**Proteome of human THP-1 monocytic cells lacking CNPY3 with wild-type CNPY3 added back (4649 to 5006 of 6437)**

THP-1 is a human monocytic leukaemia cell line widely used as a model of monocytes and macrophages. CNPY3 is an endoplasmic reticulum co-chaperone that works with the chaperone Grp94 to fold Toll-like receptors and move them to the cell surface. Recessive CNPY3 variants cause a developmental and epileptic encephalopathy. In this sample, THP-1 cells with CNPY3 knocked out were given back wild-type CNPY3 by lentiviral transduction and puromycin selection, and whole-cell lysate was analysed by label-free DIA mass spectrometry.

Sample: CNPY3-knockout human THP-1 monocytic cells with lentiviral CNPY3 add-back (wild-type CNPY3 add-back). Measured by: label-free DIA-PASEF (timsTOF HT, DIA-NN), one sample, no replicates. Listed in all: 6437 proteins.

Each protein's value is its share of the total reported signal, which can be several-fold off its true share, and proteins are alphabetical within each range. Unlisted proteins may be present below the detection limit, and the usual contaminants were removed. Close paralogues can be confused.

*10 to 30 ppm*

| Gene name | Protein id | Description |
| --- | --- | --- |
| ABCC4 | O15439 | ATP-binding cassette sub-family C member 4 |
| ACBD5 | Q5T8D3 | Acyl-CoA-binding domain-containing protein 5 |
| ACOT4 | Q8N9L9 | Peroxisomal succinyl-coenzyme A thioesterase |
| ACOT9 | Q9Y305 | Acyl-coenzyme A thioesterase 9, mitochondrial |
| ACP2 | P11117 | Lysosomal acid phosphatase |
| ACTMAP | Q5BKX5 | Actin maturation protease |
| ADAP1 | O75689 | Arf-GAP with dual PH domain-containing protein 1 |
| AGPAT3 | Q9NRZ7 | 1-acyl-sn-glycerol-3-phosphate acyltransferase gamma |
| ALDH4A1 | P30038 | Delta-1-pyrroline-5-carboxylate dehydrogenase, mitochondrial |
| ALS2 | Q96Q42 | Alsin |
| ANKLE2 | Q86XL3 | Ankyrin repeat and LEM domain-containing protein 2 |
| ANKRD13D | Q6ZTN6 | Ankyrin repeat domain-containing protein 13D |
| ANKRD22 | Q5VYY1 | Ankyrin repeat domain-containing protein 22 |
| AP3M2/AP3M1 | P53677 | AP-3 complex subunit mu-2 |
| ARFGEF1 | Q9Y6D6 | Brefeldin A-inhibited guanine nucleotide-exchange protein 1 |
| ARFGEF2 | Q9Y6D5 | Brefeldin A-inhibited guanine nucleotide-exchange protein 2 |
| ARNT | P27540 | Aryl hydrocarbon receptor nuclear translocator |
| ASAH1 | Q13510 | Acid ceramidase |
| ASMTL | O95671 | Probable bifunctional dTTP/UTP pyrophosphatase/methyltransferase protein |
| ATAD2B | Q9ULI0 | ATPase family AAA domain-containing protein 2B |
| ATAD5 | Q96QE3 | ATPase family AAA domain-containing protein 5 |
| ATF1 | P18846 | Cyclic AMP-dependent transcription factor ATF-1 |
| ATF7 | P17544 | Cyclic AMP-dependent transcription factor ATF-7 |
| ATP2C1 | P98194 | Calcium-transporting ATPase type 2C member 1 |
| ATR | Q13535 | Serine/threonine-protein kinase ATR |
| B3GAT3 | O94766 | Galactosylgalactosylxylosylprotein 3-beta-glucuronosyltransferase 3 |
| B3GNT2 | Q9NY97 | N-acetyllactosaminide beta-1,3-N-acetylglucosaminyltransferase 2 |
| B4GALT1 | P15291 | Beta-1,4-galactosyltransferase 1 |
| BAG3 | O95817 | BAG family molecular chaperone regulator 3 |
| BAP1 | Q92560 | Ubiquitin carboxyl-terminal hydrolase BAP1 |
| BCKDK | O14874 | Branched-chain alpha-ketoacid dehydrogenase kinase |
| BCL2 | P10415 | Apoptosis regulator Bcl-2 |
| BECN1 | Q14457 | Beclin-1 |
| BLOC1S1 | P78537 | Biogenesis of lysosome-related organelles complex 1 subunit 1 |
| BLOC1S6 | Q9UL45 | Biogenesis of lysosome-related organelles complex 1 subunit 6 |
| BMP2K | Q9NSY1 | BMP-2-inducible protein kinase |
| C2orf76 | Q3KRA6 | UPF0538 protein C2orf76 |
| CAMKV | Q8NCB2 | CaM kinase-like vesicle-associated protein |
| CASP8AP2 | Q9UKL3 | CASP8-associated protein 2 |
| CCDC174 | Q6PII3 | Coiled-coil domain-containing protein 174 |
| CCDC25 | Q86WR0 | Coiled-coil domain-containing protein 25 |
| CCDC97 | Q96F63 | Coiled-coil domain-containing protein 97 |
| CCNYL1 | Q8N7R7 | Cyclin-Y-like protein 1 |
| CD109 | Q6YHK3 | CD109 antigen |
| CD151 | P48509 | CD151 antigen |
| CD82 | P27701 | CD82 antigen |
| CD99L2 | Q8TCZ2 | CD99 antigen-like protein 2 |
| CDC26 | Q8NHZ8 | Anaphase-promoting complex subunit CDC26 |
| CENPA | P49450 | Histone H3-like centromeric protein A |
| CENPB | P07199 | Major centromere autoantigen B |
| CENPN | Q96H22 | Centromere protein N |
| CEP55 | Q53EZ4 | Centrosomal protein of 55 kDa |
| CEP97 | Q8IW35 | Centrosomal protein of 97 kDa |
| CERS6 | Q6ZMG9 | Ceramide synthase 6 |
| CFL2 | Q9Y281 | Cofilin-2 |
| CIT | O14578 | Citron Rho-interacting kinase |
| CLIP1 | P30622 | CAP-Gly domain-containing linker protein 1 |
| CLK2 | P49760 | Dual specificity protein kinase CLK2 |
| CLK3 | P49761 | Dual specificity protein kinase CLK3 |
| CMC1 | Q7Z7K0 | COX assembly mitochondrial protein homolog |
| CNNM3 | Q8NE01 | Metal transporter CNNM3 |
| COG7 | P83436 | Conserved oligomeric Golgi complex subunit 7 |
| CRAT | P43155 | Carnitine O-acetyltransferase |
| CRELD2 | Q6UXH1 | Protein disulfide isomerase CRELD2 |
| CRTC2 | Q53ET0 | CREB-regulated transcription coactivator 2 |
| CSF1R | P07333 | Macrophage colony-stimulating factor 1 receptor |
| CSNK1G2/CSNK1G3 | P78368 | Casein kinase I isoform gamma-2 |
| CSNK1G3 | Q9Y6M4 | Casein kinase I isoform gamma-3 |
| CTSH | P09668 | Pro-cathepsin H |
| DAG1 | Q14118 | Dystroglycan 1 |
| DCTN6 | O00399 | Dynactin subunit 6 |
| DDX28 | Q9NUL7 | Probable ATP-dependent RNA helicase DDX28 |
| DENND4C | Q5VZ89 | DENN domain-containing protein 4C |
| DESI1 | Q6ICB0 | Desumoylating isopeptidase 1 |
| DGUOK | Q16854 | Deoxyguanosine kinase, mitochondrial |
| DHDDS | Q86SQ9 | Dehydrodolichyl diphosphate synthase complex subunit DHDDS |
| DHRS4 | Q9BTZ2 | Dehydrogenase/reductase SDR family member 4 |
| DHX57 | Q6P158 | Putative ATP-dependent RNA helicase DHX57 |
| DMAC2L | Q99766 | ATP synthase subunit s, mitochondrial |
| DMXL1 | Q9Y485 | DmX-like protein 1 |
| DMXL2 | Q8TDJ6 | DmX-like protein 2 |
| DNAJB4 | Q9UDY4 | DnaJ homolog subfamily B member 4 |
| DNAJB6 | O75190 | DnaJ homolog subfamily B member 6 |
| DNAJC21 | Q5F1R6 | DnaJ homolog subfamily C member 21 |
| DPH6 | Q7L8W6 | Diphthine--ammonia ligase |
| DSCC1 | Q9BVC3 | Sister chromatid cohesion protein DCC1 |
| DTNBP1 | Q96EV8 | Dysbindin |
| EIF2D | P41214 | Eukaryotic translation initiation factor 2D |
| ELF2 | Q15723 | ETS-related transcription factor Elf-2 |
| ELOVL1 | Q9BW60 | Very long chain fatty acid elongase 1 |
| EMILIN2 | Q9BXX0 | EMILIN-2 |
| ERCC6 | Q03468 | DNA excision repair protein ERCC-6 |
| ERICH1 | Q86X53 | Glutamate-rich protein 1 |
| FAAH | O00519 | Fatty-acid amide hydrolase 1 |
| FADD | Q13158 | FAS-associated death domain protein |
| FAHD1 | Q6P587 | Oxaloacetate tautomerase FAHD1, mitochondrial |
| FAM193A | P78312 | Protein FAM193A |
| FARS2 | O95363 | Phenylalanine--tRNA ligase, mitochondrial |
| FASTKD1 | Q53R41 | FAST kinase domain-containing protein 1, mitochondrial |
| FASTKD3 | Q14CZ7 | FAST kinase domain-containing protein 3, mitochondrial |
| FIZ1 | Q96SL8 | Flt3-interacting zinc finger protein 1 |
| FKBP7 | Q9Y680 | Peptidyl-prolyl cis-trans isomerase FKBP7 |
| FSAF1 | Q8NDD1 | 40S small subunit processome assembly factor 1 |
| FTSJ1 | Q9UET6 | tRNA (cytidine(32)/guanosine(34)-2'-O)-methyltransferase |
| FUCA1 | P04066 | Tissue alpha-L-fucosidase |
| GALE | Q14376 | UDP-glucose 4-epimerase |
| GAN | Q9H2C0 | Gigaxonin |
| GANC | Q8TET4 | Neutral alpha-glucosidase C |
| GCLC | P48506 | Glutamate--cysteine ligase catalytic subunit |
| GIGYF1 | O75420 | GRB10-interacting GYF protein 1 |
| GINS1 | Q14691 | DNA replication complex GINS protein PSF1 |
| GINS4 | Q9BRT9 | DNA replication complex GINS protein SLD5 |
| GLT8D1 | Q68CQ7 | Glycosyltransferase 8 domain-containing protein 1 |
| GMNN | O75496 | Geminin |
| GNPDA2 | Q8TDQ7 | Glucosamine-6-phosphate deaminase 2 |
| GPR107 | Q5VW38 | Protein GPR107 |
| GPT2 | Q8TD30 | Alanine aminotransferase 2 |
| GRB10 | Q13322 | Growth factor receptor-bound protein 10 |
| GSTCD | Q8NEC7 | Glutathione S-transferase C-terminal domain-containing protein |
| GTF2H1 | P32780 | General transcription factor IIH subunit 1 |
| GTF2H3 | Q13889 | General transcription factor IIH subunit 3 |
| GTPBP8 | Q8N3Z3 | GTP-binding protein 8 |
| HAAO | P46952 | 3-hydroxyanthranilate 3,4-dioxygenase |
| HAUS1 | Q96CS2 | HAUS augmin-like complex subunit 1 |
| HAUS8 | Q9BT25 | HAUS augmin-like complex subunit 8 |
| HDAC3 | O15379 | Histone deacetylase 3 |
| HDHD3 | Q9BSH5 | Haloacid dehalogenase-like hydrolase domain-containing protein 3 |
| HECTD3 | Q5T447 | E3 ubiquitin-protein ligase HECTD3 |
| HELB | Q8NG08 | DNA helicase B |
| HIF1AN | Q9NWT6 | Hypoxia-inducible factor 1-alpha inhibitor |
| HIKESHI | Q53FT3 | Protein Hikeshi |
| HLA-E | P13747 | HLA class I histocompatibility antigen, alpha chain E |
| HMCES | Q96FZ2 | Abasic site processing protein HMCES |
| HOOK3 | Q86VS8 | Protein Hook homolog 3 |
| HPS5 | Q9UPZ3 | BLOC-2 complex member HPS5 |
| HS2ST1 | Q7LGA3 | Heparan sulfate 2-O-sulfotransferase 1 |
| ICMT | O60725 | Protein-S-isoprenylcysteine O-methyltransferase |
| IGFBP7 | Q16270 | Insulin-like growth factor-binding protein 7 |
| INTS2 | Q9H0H0 | Integrator complex subunit 2 |
| INTS4 | Q96HW7 | Integrator complex subunit 4 |
| ITCH | Q96J02 | E3 ubiquitin-protein ligase Itchy homolog |
| ITGA7 | Q13683 | Integrin alpha-7 |
| ITPK1 | Q13572 | Inositol-tetrakisphosphate 1-kinase |
| ITPRID2 | P28290 | Protein ITPRID2 |
| JADE1 | Q6IE81 | Protein Jade-1 |
| KDM2B | Q8NHM5 | Lysine-specific demethylase 2B |
| KLF13 | Q9Y2Y9 | Krueppel-like factor 13 |
| KRAS | P01116 | GTPase KRas |
| L3MBTL3 | Q96JM7 | Lethal(3)malignant brain tumor-like protein 3 |
| LAMTOR5 | O43504 | Ragulator complex protein LAMTOR5 |
| LDB1 | Q86U70 | LIM domain-binding protein 1 |
| LENG9 | Q96B70 | Leukocyte receptor cluster member 9 |
| LIMD1 | Q9UGP4 | LIM domain-containing protein 1 |
| LIN9 | Q5TKA1 | Protein lin-9 homolog |
| LPCAT4 | Q643R3 | Lysophospholipid acyltransferase LPCAT4 |
| LRRC41 | Q15345 | Leucine-rich repeat-containing protein 41 |
| LUZP1 | Q86V48 | Leucine zipper protein 1 |
| MAN2B2 | Q9Y2E5 | Epididymis-specific alpha-mannosidase |
| MAN2C1 | Q9NTJ4 | Alpha-mannosidase 2C1 |
| MANBA | O00462 | Beta-mannosidase |
| MAP2K4 | P45985 | Dual specificity mitogen-activated protein kinase kinase 4 |
| MAP3K1 | Q13233 | Mitogen-activated protein kinase kinase kinase 1 |
| MAPRE2 | Q15555 | Microtubule-associated protein RP/EB family member 2 |
| MARF1 | Q9Y4F3 | Meiosis regulator and mRNA stability factor 1 |
| MAZ | P56270 | Myc-associated zinc finger protein |
| MBD4 | O95243 | Methyl-CpG-binding domain protein 4 |
| MBIP | Q9NS73 | MAP3K12-binding inhibitory protein 1 |
| MCEMP1 | Q8IX19 | Mast cell-expressed membrane protein 1 |
| MCFD2 | Q8NI22 | Multiple coagulation factor deficiency protein 2 |
| MCRIP1 | C9JLW8 | Mapk-regulated corepressor-interacting protein 1 |
| MEAK7 | Q6P9B6 | MTOR-associated protein MEAK7 |
| MED22 | Q15528 | Mediator of RNA polymerase II transcription subunit 22 |
| MED24 | O75448 | Mediator of RNA polymerase II transcription subunit 24 |
| MED6 | O75586 | Mediator of RNA polymerase II transcription subunit 6 |
| MEST | Q5EB52 | Mesoderm-specific transcript homolog protein |
| METTL16 | Q86W50 | RNA N(6)-adenosine-methyltransferase METTL16 |
| METTL17 | Q9H7H0 | Ribosome assembly protein METTL17, mitochondrial |
| METTL26 | Q96S19 | Methyltransferase-like 26 |
| MINDY3 | Q9H8M7 | Ubiquitin carboxyl-terminal hydrolase MINDY-3 |
| MINPP1 | Q9UNW1 | Multiple inositol polyphosphate phosphatase 1 |
| MIS18BP1 | Q6P0N0 | Mis18-binding protein 1 |
| MKNK1 | Q9BUB5 | MAP kinase-interacting serine/threonine-protein kinase 1 |
| MLST8 | Q9BVC4 | Target of rapamycin complex subunit LST8 |
| MPV17 | P39210 | Mitochondrial inner membrane protein Mpv17 |
| MRM3 | Q9HC36 | rRNA methyltransferase 3, mitochondrial |
| MRPL35 | Q9NZE8 | Large ribosomal subunit protein bL35m |
| MRTFA | Q969V6 | Myocardin-related transcription factor A |
| MTA3 | Q9BTC8 | Metastasis-associated protein MTA3 |
| MTERF3 | Q96E29 | Transcription termination factor 3, mitochondrial |
| MTF2 | Q9Y483 | Metal-response element-binding transcription factor 2 |
| MTNAP1 | Q9BSJ5 | Mitochondrial nucleoid-associated protein 1 |
| NAB2 | Q15742 | NGFI-A-binding protein 2 |
| NAF1 | Q96HR8 | H/ACA ribonucleoprotein complex non-core subunit NAF1 |
| NAT1 | P18440 | Arylamine N-acetyltransferase 1 |
| NAXD | Q8IW45 | ATP-dependent (S)-NAD(P)H-hydrate dehydratase |
| NFE2 | Q16621 | Transcription factor NF-E2 45 kDa subunit |
| NFKB2 | Q00653 | Nuclear factor NF-kappa-B p100 subunit |
| NKAP | Q8N5F7 | NF-kappa-B-activating protein |
| NKX2-4 | Q9H2Z4 | Homeobox protein Nkx-2.4 |
| NLRP3 | Q96P20 | NACHT, LRR and PYD domains-containing protein 3 |
| NOCT | Q9UK39 | Nocturnin |
| NSMCE1 | Q8WV22 | Non-structural maintenance of chromosomes element 1 homolog |
| NTHL1 | P78549 | Endonuclease III-like protein 1 |
| NUF2 | Q9BZD4 | Kinetochore protein Nuf2 |
| OGDHL | Q9ULD0 | 2-oxoglutarate dehydrogenase-like, mitochondrial |
| OSGEPL1 | Q9H4B0 | tRNA N6-adenosine threonylcarbamoyltransferase, mitochondrial |
| OVCA2 | Q8WZ82 | Esterase OVCA2 |
| PAN2 | Q504Q3 | PAN2-PAN3 deadenylation complex catalytic subunit PAN2 |
| PARP14 | Q460N5 | Protein mono-ADP-ribosyltransferase PARP14 |
| PCIF1 | Q9H4Z3 | mRNA (2'-O-methyladenosine-N(6)-)-methyltransferase |
| PCNT | O95613 | Pericentrin |
| PEX1 | O43933 | Peroxisomal ATPase PEX1 |
| PHF8 | Q9UPP1 | Histone lysine demethylase PHF8 |
| PIK3CG | P48736 | Phosphatidylinositol 4,5-bisphosphate 3-kinase catalytic subunit gamma isoform |
| PIKFYVE | Q9Y2I7 | 1-phosphatidylinositol 3-phosphate 5-kinase |
| PIP4P1 | Q86T03 | Type 1 phosphatidylinositol 4,5-bisphosphate 4-phosphatase |
| PITPNA | Q00169 | Phosphatidylinositol transfer protein alpha isoform |
| PLA2G4A | P47712 | Cytosolic phospholipase A2 |
| PLBD2 | Q8NHP8 | Putative phospholipase B-like 2 |
| PLD1 | Q13393 | Phospholipase D1 |
| PLK1 | P53350 | Serine/threonine-protein kinase PLK1 |
| PNKD | Q8N490 | Probable thioesterase PNKD |
| POFUT2 | Q9Y2G5 | GDP-fucose protein O-fucosyltransferase 2 |
| POGZ | Q7Z3K3 | Pogo transposable element with ZNF domain |
| POLG2 | Q9UHN1 | DNA polymerase subunit gamma-2 |
| POLR3B | Q9NW08 | DNA-directed RNA polymerase III subunit RPC2 |
| POM121C/POM121 | A8CG34 | Nuclear envelope pore membrane protein POM 121C |
| POP7 | O75817 | Ribonuclease P protein subunit p20 |
| PPCDC | Q96CD2 | Phosphopantothenoylcysteine decarboxylase |
| PPIL2 | Q13356 | RING-type E3 ubiquitin-protein ligase PPIL2 |
| PPM1F | P49593 | Protein phosphatase 1F |
| PPP2R2D | Q66LE6 | Serine/threonine-protein phosphatase 2A 55 kDa regulatory subunit B delta isoform |
| PRAF2 | O60831 | PRA1 family protein 2 |
| PRKACB | P22694 | cAMP-dependent protein kinase catalytic subunit beta |
| PROSER3 | Q2NL68 | Proline and serine-rich protein 3 |
| PSMC3IP | Q9P2W1 | Homologous-pairing protein 2 homolog |
| PXN | P49023 | Paxillin |
| QSOX2 | Q6ZRP7 | Sulfhydryl oxidase 2 |
| RAB20 | Q9NX57 | Ras-related protein Rab-20 |
| RABEP1 | Q15276 | Rab GTPase-binding effector protein 1 |
| RABEP2 | Q9H5N1 | Rab GTPase-binding effector protein 2 |
| RAF1 | P04049 | RAF proto-oncogene serine/threonine-protein kinase |
| RBM15B | Q8NDT2 | Putative RNA-binding protein 15B |
| REPIN1 | Q9BWE0 | DNA-binding protein REPIN1 |
| RERE | Q9P2R6 | Arginine-glutamic acid dipeptide repeats protein |
| RET | P07949 | Proto-oncogene tyrosine-protein kinase receptor Ret |
| RFK | Q969G6 | Riboflavin kinase |
| RFX2 | P48378 | DNA-binding protein RFX2 |
| RIPK1 | Q13546 | Receptor-interacting serine/threonine-protein kinase 1 |
| RNF14 | Q9UBS8 | E3 ubiquitin-protein ligase RNF14 |
| RWDD4 | Q6NW29 | RWD domain-containing protein 4 |
| SAMD9 | Q5K651 | Sterile alpha motif domain-containing protein 9 |
| SAP30 | O75446 | Histone deacetylase complex subunit SAP30 |
| SCRN2 | Q96FV2 | Secernin-2 |
| SEC11C | Q9BY50 | Signal peptidase complex catalytic subunit SEC11C |
| SELENOT | P62341 | Thioredoxin reductase-like selenoprotein T |
| SERPINF1 | P36955 | Pigment epithelium-derived factor |
| SETD2 | Q9BYW2 | Histone-lysine N-methyltransferase SETD2 |
| SGK3 | Q96BR1 | Serine/threonine-protein kinase Sgk3 |
| SH3BP2 | P78314 | SH3 domain-binding protein 2 |
| SH3GLB2 | Q9NR46 | Endophilin-B2 |
| SIRPA | P78324 | Tyrosine-protein phosphatase non-receptor type substrate 1 |
| SIRT5 | Q9NXA8 | NAD-dependent protein deacylase sirtuin-5, mitochondrial |
| SKA3 | Q8IX90 | Spindle and kinetochore-associated protein 3 |
| SLC12A6 | Q9UHW9 | Solute carrier family 12 member 6 |
| SLFN13 | Q68D06 | Schlafen family member 13 |
| SMG7 | Q92540 | Nonsense-mediated mRNA decay factor SMG7 |
| SNX14 | Q9Y5W7 | Sorting nexin-14 |
| SP1 | P08047 | Transcription factor Sp1 |
| SPPL2A | Q8TCT8 | Signal peptide peptidase-like 2A |
| SRBD1 | Q8N5C6 | S1 RNA-binding domain-containing protein 1 |
| ST14 | Q9Y5Y6 | Suppressor of tumorigenicity 14 protein |
| STARD7 | Q9NQZ5 | StAR-related lipid transfer protein 7, mitochondrial |
| STX10 | O60499 | Syntaxin-10 |
| SUPT4H1 | P63272 | Transcription elongation factor SPT4 |
| SV2A | Q7L0J3 | Synaptic vesicle glycoprotein 2A |
| SYVN1 | Q86TM6 | E3 ubiquitin-protein ligase synoviolin |
| TADA2B | Q86TJ2 | Transcriptional adapter 2-beta |
| TAF9B | Q9HBM6 | Transcription initiation factor TFIID subunit 9B |
| TAMM41 | Q96BW9 | Phosphatidate cytidylyltransferase, mitochondrial |
| TAPT1 | Q6NXT6 | Transmembrane anterior posterior transformation protein 1 homolog |
| TARBP2 | Q15633 | RISC-loading complex subunit TARBP2 |
| TCF25 | Q9BQ70 | Ribosome quality control complex subunit TCF25 |
| TCP11L2 | Q8N4U5 | T-complex protein 11-like protein 2 |
| TEFM | Q96QE5 | Transcription elongation factor, mitochondrial |
| TENT5A | Q96IP4 | Terminal nucleotidyltransferase 5A |
| TFPT | P0C1Z6 | TCF3 fusion partner |
| TGFBI | Q15582 | Transforming growth factor-beta-induced protein ig-h3 |
| TGFBRAP1 | Q8WUH2 | Transforming growth factor-beta receptor-associated protein 1 |
| TGIF2 | Q9GZN2 | Homeobox protein TGIF2 |
| THADA | Q6YHU6 | tRNA (32-2'-O)-methyltransferase regulator THADA |
| TIFA | Q96CG3 | TRAF-interacting protein with FHA domain-containing protein A |
| TIGAR | Q9NQ88 | Fructose-2,6-bisphosphatase TIGAR |
| TIMM29 | Q9BSF4 | Mitochondrial import inner membrane translocase subunit Tim29 |
| TLK1 | Q9UKI8 | Serine/threonine-protein kinase tousled-like 1 |
| TM9SF1 | O15321 | Transmembrane 9 superfamily member 1 |
| TMEM263 | Q8WUH6 | Transmembrane protein 263 |
| TMEM63A | O94886 | Mechanosensitive cation channel TMEM63A |
| TMEM70 | Q9BUB7 | Transmembrane protein 70, mitochondrial |
| TMEM97 | Q5BJF2 | Sigma intracellular receptor 2 |
| TNIP1 | Q15025 | TNFAIP3-interacting protein 1 |
| TOP3B | O95985 | DNA topoisomerase 3-beta-1 |
| TOPBP1 | Q92547 | DNA topoisomerase 2-binding protein 1 |
| TPM2/TPM4 | P07951 | Tropomyosin beta chain |
| TPMT | P51580 | Thiopurine S-methyltransferase |
| TREX1 | Q9NSU2 | Three-prime repair exonuclease 1 |
| TRIM14 | Q14142 | Tripartite motif-containing protein 14 |
| TRPC4AP | Q8TEL6 | Short transient receptor potential channel 4-associated protein |
| TRPM7 | Q96QT4 | Transient receptor potential cation channel subfamily M member 7 |
| TRPT1 | Q86TN4 | tRNA 2'-phosphotransferase 1 |
| TSEN34 | Q9BSV6 | tRNA-splicing endonuclease subunit Sen34 |
| TTC33 | Q6PID6 | Tetratricopeptide repeat protein 33 |
| TTPAL | Q9BTX7 | Alpha-tocopherol transfer protein-like |
| UBE2J1 | Q9Y385 | Ubiquitin-conjugating enzyme E2 J1 |
| UBL7 | Q96S82 | Ubiquitin-like protein 7 |
| UBR1 | Q8IWV7 | E3 ubiquitin-protein ligase UBR1 |
| UBXN6 | Q9BZV1 | UBX domain-containing protein 6 |
| UIMC1 | Q96RL1 | BRCA1-A complex subunit RAP80 |
| USE1 | Q9NZ43 | Vesicle transport protein USE1 |
| UTP25 | Q68CQ4 | U3 small nucleolar RNA-associated protein 25 homolog |
| UXS1 | Q8NBZ7 | UDP-glucuronic acid decarboxylase 1 |
| VAMP2/VAMP3 | P63027 | Vesicle-associated membrane protein 2 |
| VAV2 | P52735 | Guanine nucleotide exchange factor VAV2 |
| VMA22 | Q96NT0 | Vacuolar ATPase assembly protein VMA22 |
| VPS13A | Q96RL7 | Intermembrane lipid transfer protein VPS13A |
| VPS37C | A5D8V6 | Vacuolar protein sorting-associated protein 37C |
| VPS51 | Q9UID3 | Vacuolar protein sorting-associated protein 51 homolog |
| VPS53 | Q5VIR6 | Vacuolar protein sorting-associated protein 53 homolog |
| WDR73 | Q6P4I2 | Integrator complex assembly factor WDR73 |
| WDR83 | Q9BRX9 | WD repeat domain-containing protein 83 |
| WDR87 | Q6ZQQ6 | WD repeat-containing protein 87 |
| WHR1 | P49842 | Winged helix repair factor 1 |
| WWP2 | O00308 | NEDD4-like E3 ubiquitin-protein ligase WWP2 |
| XIAP | P98170 | E3 ubiquitin-protein ligase XIAP |
| XPO6 | Q96QU8 | Exportin-6 |
| XXYLT1 | Q8NBI6 | Xyloside xylosyltransferase 1 |
| YAF2 | Q8IY57 | YY1-associated factor 2 |
| YY1AP1 | Q9H869 | YY1-associated protein 1 |
| ZBTB33 | Q86T24 | Transcriptional regulator Kaiso |
| ZBTB7A | O95365 | Zinc finger and BTB domain-containing protein 7A |
| ZBTB8OS | Q8IWT0 | Protein archease |
| ZC3H7A | Q8IWR0 | Zinc finger CCCH domain-containing protein 7A |
| ZC3H7B | Q9UGR2 | Zinc finger CCCH domain-containing protein 7B |
| ZCCHC17 | Q9NP64 | Zinc finger CCHC domain-containing protein 17 |
| ZFP36L2 | P47974 | mRNA decay activator protein ZFP36L2 |
| ZMIZ2 | Q8NF64 | Zinc finger MIZ domain-containing protein 2 |
| ZNF217 | O75362 | Zinc finger protein 217 |
| ZNF225 | Q9UK10 | Zinc finger protein 225 |
| ZNF292 | O60281 | Zinc finger protein 292 |
| ZNF384 | Q8TF68 | Zinc finger protein 384 |
| ZNF428 | Q96B54 | Zinc finger protein 428 |
| ZNF512B | Q96KM6 | Zinc finger protein 512B |
| ZNF7 | P17097 | Zinc finger protein 7 |
| ZNF768 | Q9H5H4 | Zinc finger protein 768 |
| ZNF799/ZNF443 | Q96GE5 | Zinc finger protein 799 |
| ZNHIT2 | Q9UHR6 | Zinc finger HIT domain-containing protein 2 |
| ZWINT | O95229 | Outer kinetochore KNL1 complex subunit ZWINT |
| ZZEF1 | O43149 | Zinc finger ZZ-type and EF-hand domain-containing protein 1 |